NPAS4-associated proteins purified from mouse hippocampal nuclei after kainic acid seizures

NPAS4 is a transcription factor of the bHLH-PAS family that neurons make only after strong activity. It works as a dimer with ARNT-type partners at activity-regulated enhancers and promoters. Mice carrying a FLAG-HA tag on endogenous NPAS4 and untagged wild-type mice were injected with kainic acid to trigger seizures and induce NPAS4. Hippocampal nuclear extracts were then immunoprecipitated with anti-FLAG resin, and the co-purifying proteins were compared with the same pull-down from untagged mice.

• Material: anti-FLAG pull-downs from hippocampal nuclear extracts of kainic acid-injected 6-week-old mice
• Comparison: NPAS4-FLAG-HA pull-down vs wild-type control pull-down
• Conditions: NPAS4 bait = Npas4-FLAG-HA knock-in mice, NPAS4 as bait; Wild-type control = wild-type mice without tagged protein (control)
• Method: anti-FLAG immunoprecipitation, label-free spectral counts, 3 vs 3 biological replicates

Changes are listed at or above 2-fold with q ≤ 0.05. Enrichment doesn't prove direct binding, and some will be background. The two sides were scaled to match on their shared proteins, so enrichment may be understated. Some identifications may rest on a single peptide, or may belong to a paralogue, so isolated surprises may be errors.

Of 1545 proteins compared, 10 were enriched.

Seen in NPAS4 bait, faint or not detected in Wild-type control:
Trrap: 3/3 replicates; Ep400: 3/3 replicates; Arnt2: 3/3 replicates; Npas4: 3/3 replicates; Ruvbl1: 3/3 replicates; Ruvbl2: 3/3 replicates; Arnt: 3/3 replicates; Actl6b: 3/3 replicates; Brd8: 3/3 replicates; Dmap1: 3/3 replicates.

Besides NPAS4 itself, the proteins found only with the tagged bait include its dimerization partners ARNT2 and ARNT and several subunits of the NuA4/TIP60 histone acetyltransferase and chromatin-remodelling complex: TRRAP, EP400, RUVBL1, RUVBL2, BRD8, DMAP1 and the neuronal actin-like subunit ACTL6B. These proteins were not detected in the control pull-downs, so their enrichment is qualitative rather than a measured fold change. Each replicate is a pool of several mice, not a single animal.